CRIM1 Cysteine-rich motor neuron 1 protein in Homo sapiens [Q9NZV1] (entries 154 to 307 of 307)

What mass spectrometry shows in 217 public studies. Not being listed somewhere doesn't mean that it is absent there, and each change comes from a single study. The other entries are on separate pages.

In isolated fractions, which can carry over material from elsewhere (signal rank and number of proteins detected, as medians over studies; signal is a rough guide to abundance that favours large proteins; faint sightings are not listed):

- HaCaT cells, cell surface: no. 310 of 1100 (1 study)
- MIA PaCa-2 cells, cell surface: no. 360 of 1300 (1 study)
- urine, extracellular vesicles: no. 430 of 1900 (4 studies, 210 to 720)
- HCT116 cells, culture medium: no. 500 of 2400 (2 studies, 430 to 580)
- SW480 cells, culture medium: no. 900 of 5100 (1 study)
- glioblastoma cells, culture medium: no. 620 of 2400 (1 study)
- SUIT-2 cells, culture medium: no. 560 of 1900 (1 study)
- ARPE-19 cells, early endosomes: no. 690 of 2600 (1 study)
- pancreatic cancer cell lines, culture medium: no. 900 of 4100 (1 study)
- iPSC-derived astrocytes, culture medium: no. 800 of 3100 (1 study)
- fibroblasts, nucleus (Homo sapiens with Murine respirovirus): no. 1300 of 6600 (1 study)
- fibroblasts, nucleus: no. 1300 of 6600 (1 study)
- pancreatic ductal adenocarcinoma cells, secretome: no. 900 of 3100 (1 study)
- A549 cells, early endosomes (Homo sapiens with Influenza A virus): no. 2100 of 7400 (1 study)

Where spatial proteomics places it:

- endoplasmic reticulum (UniProt gives secreted and cell membrane): A549 cells
- nucleus (UniProt gives secreted and cell membrane): NCI-H2009 cells
- plasma membrane: iNeurons

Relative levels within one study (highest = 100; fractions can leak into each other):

- pleura cancer cell lines 100, biliary tract cancer cell lines 74, thyroid cancer cells 41, kidney cancer cell lines 38, down to haematopoietic and lymphoid cancer cell lines 7
- BT-549 cells 100, HCC1937 cells 28, HCC1569 cells 28, HCC1954 cells 22, down to LCC2 cells 9
- BT-20 cells 100, MDA-MB-157 cells 83, CAL-51 cells 60, HCC1143 cells 53, down to MCF7 cells 20
- BT-549 cells 100, MDA-MB-231 cells 53, MDA-MB-468 cells 38, HCC1937 cells 33, down to MDA-MB-453 cells 23
- hepatic stellate cells 100, liver sinusoidal endothelial cells 17
- foreskin fibroblasts 100, embryoid bodies 11, induced pluripotent stem cells 10
- foreskin fibroblasts 100, embryoid bodies 32, embryonic stem cells 23
- foreskin fibroblasts 100, embryoid bodies 34, embryonic stem cells 21
- TALL-104 cells 100, TMD5 cells 95, KOPN-8 cells 63, COG-LL-355h cells 47, down to DND-41 cells 5
- RPE1 cells 100, U2OS cells 26, HCT116 cells 6, HEK293T cells 5
- BLM cells 100, NCI-H2030 cells 44, LPS141 cells 39, SK-MEL-147 cells 36, down to SK-MEL-2 cells 18
- colorectal cancer cell lines culture medium 100, lung cancer cell lines culture medium 92, cancer-associated fibroblasts culture medium 92, pancreatic cancer cell lines culture medium 51
- GIN31 cells membranes 100, astrocytes membranes 27
- fractions of MDA-MB-231 cells: blebbisomes 100, small extracellular vesicles 88, motile vesicles 43, large extracellular vesicles 20

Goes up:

- human ASC/TERT1 adipose-derived mesenchymal stem cells carrying an empty vector | osteogenic induction for 14 days vs growth medium (day 0), mock control cells | 4.9x (n=3)
- primary human brain astrocytes cultured from healthy cortical tissue | HIV-1 and SARS-CoV-2 co-infection vs mock | 1.3x (n=3)
- primary human brain microvascular endothelial cells | paraquat (100 µM, 24 h) vs untreated | 2x (n=3)
- primary human coronary artery endothelial cells cultured for 7 days | 1% O2 vs 20% O2 for 7 days | 3.8x (n=5)
- cultured human cells (FamC set) | Torin vs DMSO | 1.4x (n=4)
- cultured human cells (FamC set) | Torin plus ATR inhibitor vs Torin alone | 1.5x (n=4)
- cultured human cells (FamB set) | Torin plus ATR inhibitor vs Torin alone | 2.3x (n=4)
- human neural stem cells differentiated in culture for 14 days vs human neural stem cells in culture | 14 days of differentiation (PBS) vs undifferentiated | quantified only in PBS (n=3)
- embryoid bodies differentiated from human H9 embryonic stem cells vs human H9 embryonic stem cells | embryoid body differentiation vs undifferentiated stem cells | 1.4x (n=3)
- embryoid bodies differentiated from human HS980 embryonic stem cells vs human HS980 embryonic stem cells | embryoid body differentiation vs undifferentiated stem cells | 1.6x (n=3)
- human EW-7 Ewing sarcoma cells with doxycycline-inducible EWSR1-FLI1 shRNA | doxycycline-induced EWSR1-FLI1 knockdown vs untreated | 1.6x (n=3)
- human foreskin fibroblasts (HFF) | 10 uM niclosamide vs DMSO | quantified only in Niclosamide 10 (n=3, technical repeats)
- human Hap1 cells | chloroquine vs untreated | 35x (n=2)
- human Hap1 cells | chloroquine vs untreated, both DDI2 knockout | 9.2x (n=2)
- human HCC827 lung adenocarcinoma cells | gefitinib-resistant HCC827/GR vs parental HCC827 | 9.1x (n=3)
- human HEK-293 cells | ferric ammonium citrate vs vehicle | 1.8x (n=3)
- human HFF-1 foreskin fibroblasts | HCMV infection (48 h) vs mock, in wild-type cells | quantified only in WT HCMV 48h (n=4)
- human HFF-1 foreskin fibroblasts | HCMV infection (72 h) vs mock, in wild-type cells | quantified only in WT HCMV 72h (n=4)
- human HFFF-TERT fibroblasts | vaccinia virus 4 h vs 18 h mock | 1.7x (n=3)
- human HFFF-TERT fibroblasts | vaccinia virus 6 h vs 18 h mock | 1.6x (n=3)
- human HFFF-TERT fibroblasts | MG132 (from 2 h after infection) vs no MG132, in vaccinia virus infection at 12 h | 3.8x (n=3)
- human Hs578T breast cancer cells | CD44 siRNA knockdown vs control | 1.6x (n=3)
- human HT-1080 cells | NCGC-6782 (1 µM, 24 h) vs DMSO | 2.4x (n=4)
- human Huh7 hepatoma cells | 10 mM FAC vs untreated | 2.6x (n=4)
- human Huh7 hepatoma cells | 1 mM FAC with copper vs untreated | 1.9x (n=4)
- human Huh7 hepatoma cells | 10 mM FAC with copper vs untreated | 3.2x (n=4)
- human iPSC-derived macrophages (KOLF2 line) differentiated in culture | LPS (6 h) vs unstimulated | 2x (n=3)
- human K029A melanoma cells | chronic BRAF-inhibitor resistant vs parental, both DMSO-treated | 19x (n=3)
- culture medium of human kidney PDGFRβ+ mesenchymal cells | TGF-β1 (72 h) vs untreated | 1.7x (n=3)
- human MDA-MB-231 breast cancer cells | palbociclib (7 days) vs DMSO, in serum-containing medium | 2.1x (n=2)
- human MDA-MB-231 breast cancer cells | palbociclib (7 days) vs DMSO, serum-free medium for the last 24 h | 1.5x (n=3)
- human MIA PaCa-2 pancreatic cancer cells | JPH203 plus MK-2206 vs JPH203 alone | 1.8x (n=3)
- human PANC-1 pancreatic cancer cells | PRLX-93936 (500 nM, 10 h) vs DMSO | 1.6x (n=3)
- human pancreatic ductal adenocarcinoma cells | sotorasib (3 days) vs DMSO | 2x (n=3)
- human pancreatic ductal adenocarcinoma cells | sotorasib (5 days) vs DMSO | 2.6x (n=3)
- conditioned medium of placenta-derived mesenchymal stromal cells from human donors | IL-1β priming vs unprimed | 1.9x (n=3)
- human RWPE-1 benign prostate epithelial cells | KSFM vs MEM culture medium in RWPE-1 cells | 1.7x (n=3)
- in vitro differentiated human SGBS adipocytes | 10 µM TBBPA vs DMSO (8 days) | 4.3x (n=4)
- human SU-DHL-6 diffuse large B cell lymphoma cells | DOT1L inhibitor plus EZH2 inhibitor vs DMSO | 2.4x (n=4)
- small extracellular vesicles from human triple-negative breast cancer cells | chloroquine vs untreated | 1.6x (n=3)
- small extracellular vesicles from human triple-negative breast cancer cells | chloroquine vs untreated, both in MAP1LC3B knockout | 1.9x (n=2)
- human U251 glioblastoma cells | 10 µM ALGERNON (72 h) vs untreated | 1.5x (n=3)
- human U2OS cells | EL133 vs DMSO | 1.7x (n=4)
- human U2OS cells | Bardoxolone vs DMSO | 2.7x (n=4)

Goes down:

- human 22Rv1 prostate cancer cells vs human RWPE-1 benign prostate epithelial cells | 22Rv1 prostate cancer cells vs benign RWPE-1 cells, both in MEM | quantified only in RWPE-1 MEM (n=3)
- human A549 lung carcinoma cells (lysate) | actinomycin D + nutlin-3a vs untreated | 7.9x (n=3)
- human A549 lung epithelial cells | A. baumannii outer membrane vesicles (100 μg/ml, 3 h) vs PBS | 5.7x (n=5)
- human A549-ACE2 cells | SARS-CoV-2 infection (24 h) vs uninfected | 1.5x (n=2)
- concentrated conditioned medium of human bone marrow-derived multipotent stromal cells cultured in serum-free medium | CHIR99021 plus IFN-gamma vs IFN-gamma alone | 1.6x (n=4)
- cultured human cells (FamC set) | Torin plus CK2 inhibitor vs Torin alone | 1.3x (n=4)
- conditioned medium of human H1299 leader subpopulation cells vs conditioned medium of human H1299 follower subpopulation cells | leader vs follower subpopulation | 2x (n=4)
- human HEK293 wild-type cells | hypoxia (1% O2, 1 week) vs normoxia (21% O2) | 1.6x (n=3)
- human HFF-1 foreskin fibroblasts | HCMV infection (72 h) vs mock, in ZAP knockout cells | 1.6x (n=4)
- human HFF-1 foreskin fibroblast cells | monkeypox virus infection (24 h) vs mock infection (24 h) | quantified only in mock 24 h (n=5)
- human HFFF-TERT fibroblasts | vaccinia virus 12 h vs 18 h mock | 1.5x (n=3)
- human HFFF-TERT fibroblasts | vaccinia virus 18 h vs 18 h mock | 2.1x (n=3)
- human HFFF-TERT fibroblasts, cell-surface glycoprotein enrichment | vaccinia virus infection (18 h) vs mock | 3.2x (n=2)
- human HFFF-TERT telomerase-immortalised foreskin fibroblasts | MVA infection (18 h) vs mock-infected | 3.5x (n=2)
- human HFFF-TERT telomerase-immortalised foreskin fibroblasts | MVA infection with cytosine arabinoside (18 h) vs mock-infected | 2.2x (n=2)
- human HMC3 microglial cells | narciclasine (24 h) vs DMSO | 1.8x (n=3)
- human HMC3 microglial cells | Torin2 (24 h) vs DMSO | 1.7x (n=3)
- secretome (conditioned medium) of human Huh-7 cells | 5 uM alpha-amanitin (24 h) vs DMSO control | 2.3x (n=2)
- NP-40-insoluble fraction of human IMR90 lung fibroblasts | replicative senescent vs proliferative | 1.6x (n=4)
- NP-40-insoluble fraction of human IMR90 lung fibroblasts | replicative senescent vs proliferative, both ATP-supplemented | 2.1x (n=4)
- NP-40-soluble fraction of human IMR90 lung fibroblasts | replicative senescent vs proliferative | 2.1x (n=4)
- NP-40-soluble fraction of human IMR90 lung fibroblasts | replicative senescent vs proliferative, both ATP-supplemented | 2x (n=4)
- total lysate of human IMR90 lung fibroblasts | replicative senescent vs proliferative | 1.8x (n=4)
- proliferative early-passage human IMR90 lung fibroblasts | Inflachromene (5 days) vs untreated | 2x (n=3)
- proliferative early-passage human IMR90 lung fibroblasts | serum starvation (0.01% FBS, 1 day) vs complete medium | 2.7x (n=3)
- proliferative early-passage human IMR90 lung fibroblasts | hydrogen peroxide (2 h, lysed 24 h later) vs untreated | 1.7x (n=3)
- human IMR90 lung fibroblasts | replicative senescence vs proliferative, both treated with 8 uM Bortezomib for 4 h | 1.6x (n=4)
- human induced pluripotent stem cells 201B7 vs human dermal fibroblasts HDF1388 in culture | iPSC 201B7 vs parental dermal fibroblasts | quantified only in Fibroblasts (n=3)
- human KOLF2.1J iPSCs differentiated into neurons in culture | day 3 of neuronal differentiation vs undifferentiated iPSCs | 1.7x (n=5)
- human KOLF2.1J iPSCs differentiated into neurons in culture | day 10 of neuronal differentiation vs undifferentiated iPSCs | 1.9x (n=5)
- human KOLF2.1J iPSCs differentiated into neurons in culture | day 14 of neuronal differentiation vs undifferentiated iPSCs | 2.6x (n=5)
- human KOLF2.1J iPSCs differentiated into neurons in culture | day 21 of neuronal differentiation vs undifferentiated iPSCs | 2.3x (n=5)
- human KOLF2.1J iPSCs differentiated into neurons in culture | day 28 of neuronal differentiation vs undifferentiated iPSCs | 2.5x (n=5)
- human iPSC-derived (KOLF2.1J) neurons differentiated for 21 days | H1N1 (MOI 5, 5 days) vs mock infection | 2.1x (n=3)
- human iPSC-derived (KOLF2.1J) neurons differentiated for 21 days | HSV-1 (MOI 1, 5 days) vs mock infection | 2.6x (n=3)
- human JMSU1 bladder cancer cells | erdafitinib-resistant vs parental | 2.3x (n=3)
- human LNCaP prostate cancer cells vs human RWPE-1 benign prostate epithelial cells | LNCaP prostate cancer cells vs benign RWPE-1 cells, both in MEM | quantified only in RWPE-1 MEM (n=3)
- serum-free culture medium of human MDA-MB-231 breast cancer cells | palbociclib (7 days) vs DMSO | 1.3x (n=3)
- human MDA-MB-231 breast cancer cells vs human MCF-10A breast epithelial cells | MDA-MB-231 triple-negative breast cancer cells vs non-tumorigenic MCF-10A cells | 5.9x (n=9)
- conditioned medium of human pancreatic stellate cells | crenolanib vs PDGFB | 1.8x (n=3)
- human PaTu-8902 pancreatic cancer cells | 5 uM brequinar (24 h) vs DMSO | 1.3x (n=3)
- human PaTu-8902 pancreatic cancer cells | 500 nM brequinar (7 days) vs DMSO | 1.8x (n=3)
- human PaTu-8902 pancreatic cancer cells | 5 uM brequinar (7 days) vs DMSO | 3.1x (n=3)
- human PC3 prostate cancer cells vs human RWPE-1 benign prostate epithelial cells | PC3 prostate cancer cells vs benign RWPE-1 cells, both in MEM | 1.8x (n=3)
- human RPE1 cells arrested in G1 with palbociclib | palbociclib 6 days vs 2 days | 1.4x (n=3)
- human RPE1 cells arrested in G1 with palbociclib | palbociclib alone (enlarged) vs palbociclib plus Torin1 for 6 days | 1.4x (n=3)
- in vitro differentiated human SGBS adipocytes | 10 µM TBBPS vs DMSO (8 days) | 1.5x (n=4)
- in vitro differentiated human SGBS adipocytes | 10 µM TCBPS vs DMSO (8 days) | 1.6x (n=4)
- human SH-SY5Y neuroblastoma cells | differentiation for 10 days vs undifferentiated, wild type | 2.1x (n=3)
- human U251 glioblastoma cells | 10 µM L41 (72 h) vs untreated | 1.6x (n=3)
- human U251 glioblastoma cells carrying doxycycline-inducible shRNA | DYRK1A shRNA vs scramble control, both with doxycycline for 72 h | 2x (n=3)
- human UM-Chor1 chordoma cells expressing Cas9 | TBXT-inhibiting DARPin D4 vs control DARPin E3_5, both with IGFBP3 knockout | 1.6x (n=3)
- urine of people in living kidney transplantation | recipients 4 weeks after transplantation vs donors before transplantation | 2.4x (n=23)

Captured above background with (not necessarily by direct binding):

- anti-HA pull-downs from human A549 cells expressing HA-tagged viral proteins | HA-SARS-CoV-2 ORF3 pull-down vs control pull-down | quantified only in SARS2 ORF3 (n=4)
- anti-EZH1 pull-downs from human fibroblasts vs anti-IgG pull-downs from human fibroblasts | EZH1 pull-down vs IgG control, cycling cells | 15x (n=3)
- anti-EZH1 pull-downs from human fibroblasts vs anti-IgG pull-downs from human fibroblasts | EZH1 pull-down vs IgG control, quiescent cells | quantified only in Quiescent EZH1 (n=3)
- anti-FLAG pull-downs from human umbilical vein endothelial cells (HUVECs) transduced with adenovirus | FLAG-YAP S127A pull-down vs GFP control pull-down | quantified only in YAP bait (n=3)
- streptavidin pull-downs of biotinylated proteins from human MRC-5/hTERT lung fibroblasts expressing TurboID fusions | IFNAR1-TurboID vs Lyn11-GFP-TurboID, both with IFN-α2 for 20 min | quantified only in IFNAR1 20 min (n=3)
- streptavidin pull-downs of newly synthesized extracellular matrix proteins from human NCI-H358 lung carcinoma cells grown in decellularized rat lung scaffolds | Ac4GalNAz-labelled pull-down vs vehicle (DMSO) pull-down | quantified only in scaffold Ac4GalNAz (n=3)
- streptavidin pull-downs of newly synthesized extracellular matrix proteins from human NCI-H358 lung carcinoma cell tumoroids | Ac4GalNAz-labelled pull-down vs vehicle (DMSO) pull-down | quantified only in tumoroid Ac4GalNAz (n=4)
- anti-V5 pull-downs from human OVCAR5 ovarian cancer cells | V5-CT45 pull-down vs V5 alone | quantified only in OVCAR5 V5-CT45 (n=3)
- streptavidin pull-downs from human RCC4 clear cell renal carcinoma cells expressing TurboID fusions | HILPDA-TurboID pull-down vs NES-TurboID pull-down | quantified only in HILPDA bait (n=2)

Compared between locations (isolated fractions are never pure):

- Homo sapiens | blood outgrowth endothelial cells vs umbilical vein endothelial cells, both untreated | 2.4x higher (n=3)
- Homo sapiens | fibroblasts vs iPSCs | 9.7x higher (n=3)
- Homo sapiens | foreskin fibroblasts vs H9 embryonic stem cells | 4.3x higher (n=3)
- Homo sapiens | foreskin fibroblasts vs HS980 embryonic stem cells | 4.7x higher (n=3)
- Homo sapiens | hepatic stellate cells vs hepatocytes | quantified only in Stellate cells (n=3)
- extracellular vesicles from human MDA-MB-231 breast cancer cells | MoVes vs small EVs | 2x lower (n=3)

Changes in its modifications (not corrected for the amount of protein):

- K978 ubiquitylation (GlyGly on lysine) (Q9NZV1): left atrial appendage tissue of patients undergoing cardiac valve surgery | atrial fibrillation vs sinus rhythm | 2.1x higher (n=3)
- S1002 phosphorylation (Q9NZV1): human RPE1 epithelial cells | DYRK1B-SFB overexpression (doxycycline, 36 h) vs DYRK1B control line | 2.1x higher (n=2)
- S1016 phosphorylation (Q9NZV1): human cardiac myocytes (HCM) in culture | 10% serum (10 min) vs untreated | 2x higher (n=4)
- S1016 phosphorylation (Q9NZV1): human HepG2 cells | 10% serum (10 min) vs untreated | 1.5x higher (n=4)
- S1016 phosphorylation (Q9NZV1): human RPE-1 retinal pigment epithelial cells | DYRK1A(WT)-SFB overexpression vs parental | 2.1x higher (n=4)
- S1016 phosphorylation (Q9NZV1): human RPE-1 retinal pigment epithelial cells | kinase-dead DYRK1A(K188R)-SFB vs wild-type DYRK1A-SFB overexpression | 2.9x lower (n=4)
- T1035 phosphorylation (Q9NZV1): human RPE-1 retinal pigment epithelial cells | DYRK1A(WT)-SFB overexpression vs parental | 1.8x higher (n=4)
- T1035 phosphorylation (Q9NZV1): human RPE-1 retinal pigment epithelial cells | kinase-dead DYRK1A(K188R)-SFB vs wild-type DYRK1A-SFB overexpression | 2.3x lower (n=4)
- Y1019 phosphorylation (Q9NZV1): human RPE-1 retinal pigment epithelial cells | DYRK1A(WT)-SFB overexpression vs parental | 1.4x higher (n=4)
- Y1019 phosphorylation (Q9NZV1): human RPE-1 retinal pigment epithelial cells | kinase-dead DYRK1A(K188R)-SFB vs wild-type DYRK1A-SFB overexpression | 1.6x lower (n=4)
- Y1033 phosphorylation (Q9NZV1): human RPE-1 retinal pigment epithelial cells | kinase-dead DYRK1A(K188R)-SFB vs wild-type DYRK1A-SFB overexpression | 1.6x lower (n=4)